Homo sapiens SLC7A3 (Cationic amino acid transporter 3)

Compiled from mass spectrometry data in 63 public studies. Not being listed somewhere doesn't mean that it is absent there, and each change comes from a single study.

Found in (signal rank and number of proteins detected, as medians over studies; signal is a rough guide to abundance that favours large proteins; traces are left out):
iPSC-derived cardiomyocyte differentiation culture  #630 of 4400 (1 study)
induced pluripotent stem cells  #1400 of 7000 (18 studies, middle half 1000 to 2000)
embryonic stem cells  #1900 of 6900 (5 studies, 1200 to 5700)
trophectoderm-like cells  #2300 of 8600 (1 study)
pluripotent stem cells  #2300 of 5600 (1 study)
HAP1 cells  #2600 of 7100 (9 studies, middle half 2300 to 3800)
ChiPS4 cells  #2000 of 3900 (1 study)
embryoid bodies  #3700 of 9500 (1 study)
blastocyst  #3000 of 5800 (1 study)
NT2-D1 cells  #2800 of 4800 (1 study)
iPS cells  #3000 of 4300 (3 studies, 1900 to 6100)
iPSC-derived cortical neurons  #3100 of 4600 (1 study)
hippocampal graft (Homo sapiens with Mus musculus)  #4000 of 7600 (1 study)
iPSC-derived neurons  #4200 of 8100 (3 studies, 650 to 4800)
hESC-derived organoids  #4300 of 7200 (1 study)
HEK293T cells  #4800 of 7800 (1 study)
foreskin fibroblasts  #5300 of 9000 (1 study)
COR-L24 cells  #5700 of 8500 (1 study)
iPSC-derived cardiomyocytes  #7500 of 11000 (1 study)

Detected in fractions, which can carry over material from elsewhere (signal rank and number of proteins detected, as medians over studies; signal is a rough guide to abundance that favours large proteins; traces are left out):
REH cells, cell surface  #85 of 2300 (1 study)
SEM cells, cell surface  #160 of 2400 (1 study)
B-ALL cell lines, cell surface  #190 of 750 (1 study)
RS4;11 cells, cell surface  #380 of 2600 (1 study)
KOPN-8 cells, cell surface  #460 of 2100 (1 study)
induced pluripotent stem cells, mitochondria-enriched membranes  #740 of 3300 (1 study)
HAP1 cells, mitochondria  #740 of 2700 (1 study)

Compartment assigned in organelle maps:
plasma membrane  HEK293 cells

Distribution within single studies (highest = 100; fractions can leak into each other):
induced pluripotent stem cells 100, HT-29 cells 13, RKO cells 6
embryoid bodies 100, embryonic stem cells 83, foreskin fibroblasts 38
REH cells cell surface 100, SEM cells cell surface 70, RS4;11 cells cell surface 17, KOPN-8 cells cell surface 10
LC4-1 cells 100, P30-OHKUBO cells 77, Kasumi-9 cells 67, MOLT-14 cells 51, down to TANOUE cells 9
induced pluripotent stem cells 100

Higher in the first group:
cysteine-free medium vs complete medium (24 h) — human HEK293T cells — 1.6× (n=4)
iPSC 201B7 vs parental dermal fibroblasts — human induced pluripotent stem cells 201B7 vs human dermal fibroblasts HDF1388 in culture — quantified only in iPSC (n=3)

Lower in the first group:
cortical organoids (IDMA medium) vs undifferentiated iPSCs — 10-week cortical organoids differentiated from human induced pluripotent stem cells vs human induced pluripotent stem cells (UCLiOO017-A-1 line) — quantified only in iPSC (n=3)
embryoid bodies vs iPSCs — embryoid bodies differentiated from human hi12 iPSCs vs human hi12 induced pluripotent stem cells — 5.5× (n=3)
embryoid body differentiation vs undifferentiated stem cells — embryoid bodies differentiated from human H9 embryonic stem cells vs human H9 embryonic stem cells — 1.4× (n=3)
chronic heat stress 39 °C for 4 days vs 37 °C, wild type — human HEK293T cells — 1.7× (n=3)
chronic heat stress 39 °C for 4 days vs 37 °C, Hsp90α knockout — human HEK293T cells — 1.8× (n=3)
TSPAN3 overexpression vs CD63 overexpression — extracellular vesicles from human HEK-293T cells — 1.9× (n=3)
induced hepatocytes vs iPSCs, both control — induced hepatocytes differentiated from human iPSCs in culture vs human induced pluripotent stem cells — quantified only in iPSC control (n=5)
Ngn2-induced neurons (18 days) vs hiPSCs — human hiPSC-derived Ngn2-induced neurons vs human hiPSCs — 47× (n=2)
day 2 vs day 0 of neuronal differentiation — H9 human embryonic stem cells differentiating into induced neurons by NGN2 induction — 2.1× (n=2)
day 4 vs day 0 of neuronal differentiation — H9 human embryonic stem cells differentiating into induced neurons by NGN2 induction — 15× (n=2)
day 6 vs day 0 of neuronal differentiation — H9 human embryonic stem cells differentiating into induced neurons by NGN2 induction — 22× (n=2)
day 8 vs day 0 of neuronal differentiation — H9 human embryonic stem cells differentiating into induced neurons by NGN2 induction — 21× (n=2); this study has 2 more such comparisons
9 days of differentiation vs undifferentiated iPSCs — human iPSC-derived NGN2-induced glial-free excitatory neurons (igNeurons) differentiated from iPSCs — 13× (n=3)
day 15 vs day 9 of differentiation — human iPSC-derived NGN2-induced glial-free excitatory neurons (igNeurons) differentiated from iPSCs — 7.4× (n=3)
day 40 neurons vs undifferentiated iPSCs — human iPSC-derived NGN2-induced glial-free excitatory neurons (igNeurons) differentiated from iPSCs — quantified only in iPSC day 0 (n=3)
day 14 of neuronal induction vs undifferentiated iPSCs — human iPSC-derived cells carrying doxycycline-inducible NGN2, cultured feeder-free — 6.9× (n=3)
day 17 of differentiation vs day 0 — human induced pluripotent stem cells differentiated into keratinocytes in culture — quantified only in Day 0 (n=5)
day 3 of neuronal differentiation vs undifferentiated iPSCs — human KOLF2.1J iPSCs differentiated into neurons in culture — 12× (n=5)
day 7 of neuronal differentiation vs undifferentiated iPSCs — human KOLF2.1J iPSCs differentiated into neurons in culture — 15× (n=5)
day 10 of neuronal differentiation vs undifferentiated iPSCs — human KOLF2.1J iPSCs differentiated into neurons in culture — 8.9× (n=5)
day 14 of neuronal differentiation vs undifferentiated iPSCs — human KOLF2.1J iPSCs differentiated into neurons in culture — 5.5× (n=5); this study has 2 more such comparisons
day 1 vs day 0 of doxycycline-induced NGN3 differentiation — human NGN3-inducible iPSC-derived neurons (NGN3m line) differentiated in culture — 2.3× (n=3)
day 3 vs day 0 of doxycycline-induced NGN3 differentiation — human NGN3-inducible iPSC-derived neurons (NGN3m line) differentiated in culture — 7.4× (n=3)
day 5 vs day 0 of doxycycline-induced NGN3 differentiation — human NGN3-inducible iPSC-derived neurons (NGN3m line) differentiated in culture — 7.4× (n=3)
HSV-1 (MOI 1, 5 days) vs mock infection — human iPSC-derived (KOLF2.1J) neurons differentiated for 21 days — 5.1× (n=3)
day 4 of differentiation vs day 0 iPSCs — human Ff-I01 iPSCs differentiated into hepatocyte-like cells in 2D culture — 3.4× (n=2)
day 7 of differentiation vs day 0 iPSCs — human Ff-I01 iPSCs differentiated into hepatocyte-like cells in 2D culture — 11× (n=3)
day 9 of differentiation vs day 0 iPSCs — human Ff-I01 iPSCs differentiated into hepatocyte-like cells in 2D culture — 24× (n=3)
day 11 of differentiation vs day 0 iPSCs — human Ff-I01 iPSCs differentiated into hepatocyte-like cells in 2D culture — 54× (n=3); this study has 3 more such comparisons
neural progenitor cells vs pluripotent stem cells — neural progenitor cells differentiated from human induced pluripotent stem cells vs human induced pluripotent stem cells — quantified only in iPSC (n=6)
day 21 neural stem cells vs day 0 iPSCs — 3D neural stem cell spheroids derived from human SBAD2 iPSCs by neural induction vs human SBAD2 induced pluripotent stem cells — quantified only in hiPSC D0 (n=5)
4 days vs 0 min of differentiation — human pluripotent stem cells differentiating into cerebral organoids — 1.8× (n=4)
8 days vs 0 min of differentiation — human pluripotent stem cells differentiating into cerebral organoids — 3.3× (n=4)

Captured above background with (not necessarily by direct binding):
TurboID-CFTR WT pull-down vs non-transfected cells — streptavidin pull-downs of biotinylated proteins from human HEK293 cells — quantified only in TurboID-CFTR WT (n=4)
EGFP-MAST1 truncation mast27 pull-down vs EGFP alone — GFP-Trap pull-downs from human HEK293 cells overexpressing EGFP-tagged constructs — quantified only in MAST1 trunc 27 (n=3)
EGFP-MAST1 truncation mast116 pull-down vs EGFP alone — GFP-Trap pull-downs from human HEK293 cells overexpressing EGFP-tagged constructs — quantified only in MAST1 trunc 116 (n=3)
EGFP-MAST1 truncation mast168 pull-down vs EGFP alone — GFP-Trap pull-downs from human HEK293 cells overexpressing EGFP-tagged constructs — quantified only in MAST1 trunc 168 (n=3)
TurboID-TMEM120A vs TurboID-NES — streptavidin pull-downs from ER membrane fractions of human HEK293T cells treated with oleic acid — 5.1× (n=3)
anti-G9a pull-down vs control IgG pull-down — immunoprecipitates from human induced pluripotent stem cells — quantified only in G9a IP (n=3, technical repeats)

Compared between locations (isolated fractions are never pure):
fibroblasts vs iPSCs — Homo sapiens — 91× lower (n=3)
foreskin fibroblasts vs H9 embryonic stem cells — Homo sapiens — 1.6× lower (n=3)
foreskin fibroblasts vs HS980 embryonic stem cells — Homo sapiens — 2.2× lower (n=3)
HT-29 cells vs iPSCs — Homo sapiens — 7.6× lower (n=3)
HUVECs vs iPSCs — Homo sapiens — quantified only in iPSC (n=3)
nucleus vs cytosol — human neural stem cells — 1.7× higher (n=4)
RKO cells vs iPSCs — Homo sapiens — 14× lower (n=3)

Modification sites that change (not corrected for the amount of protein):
S453 phosphorylation (Q8WY07): 8 days vs 0 min of differentiation — human pluripotent stem cells differentiating into cerebral organoids — 1.7× lower (n=4)
S618 phosphorylation (Q8WY07): 4 days vs 0 min of differentiation — human pluripotent stem cells differentiating into cerebral organoids — 1.8× lower (n=4)
S618 phosphorylation (Q8WY07): 8 days vs 0 min of differentiation — human pluripotent stem cells differentiating into cerebral organoids — 2.7× lower (n=4)